# dnj-12 DNaJ domain (Prokaryotic heat shock protein), Caenorhabditis elegans

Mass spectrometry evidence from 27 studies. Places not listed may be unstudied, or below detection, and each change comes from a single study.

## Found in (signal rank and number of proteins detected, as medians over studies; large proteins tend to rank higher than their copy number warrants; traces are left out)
* whole animal: #610 of 4700 (4 studies, 510 to 800)
* young adult: #700 of 4900 (3 studies, 510 to 710)
* gonad: #590 of 2500 (1 study)
* embryo: #530 of 1900 (1 study)
* whole body: #920 of 5100 (5 studies, 570 to 1200)
* larva: #780 of 3300 (1 study)
* whole organism: #950 of 4100 (6 studies, 670 to 990)
* whole worm: #620 of 1400 (1 study)
* adult worm: #740 of 2100 (1 study)
* intestine: #840 of 2100 (1 study)
* L4 larva: #740 of 1700 (1 study)
* dauer larva: #1200 of 3100 (1 study)

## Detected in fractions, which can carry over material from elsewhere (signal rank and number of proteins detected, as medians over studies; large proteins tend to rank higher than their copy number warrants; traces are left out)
* whole animal, polysomes: #380 of 2900 (1 study)
* whole animal, insoluble fraction: #830 of 3900 (1 study)
* whole-animal lysate, soluble fraction: #990 of 4000 (1 study)

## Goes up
* L3 larvae (exiting dauer) vs dauer larvae [whole daf-2(e1370) mutant Caenorhabditis elegans larvae]: 2.2-fold (n=3)
* rpn-6 RNAi vs empty vector RNAi [whole day 5 adult Caenorhabditis elegans worms]: 3.9-fold (n=3)

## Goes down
* adult day 10 vs adult day 1 [single whole adult Caenorhabditis elegans worms]: 1.6-fold (n=10)
* adult day 5 vs adult day 1 [single whole adult Caenorhabditis elegans worms]: 1.5-fold (n=11)
* adult day 12 vs adult day 2, both control RNAi [whole adult Caenorhabditis elegans worms fed E. coli HT115]: 1.8-fold (n=5)

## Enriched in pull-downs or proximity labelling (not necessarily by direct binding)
* GCN-1 pull-down vs N2 control [GFP-Trap pull-downs from Caenorhabditis elegans]: 6.3-fold (n=3)
* TurboID::NPP-14 pull-down vs TurboID::PIE-1 3'UTR control [TurboID proximity-labelling pull-downs from adult Caenorhabditis elegans]: 2.1-fold (n=3)

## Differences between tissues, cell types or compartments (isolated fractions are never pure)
* gonad vs intestine, tissue pooled from five worms [Caenorhabditis elegans]: 1.6-fold higher (n=4)
* gonad vs intestine [Caenorhabditis elegans]: 3.5-fold higher (n=3)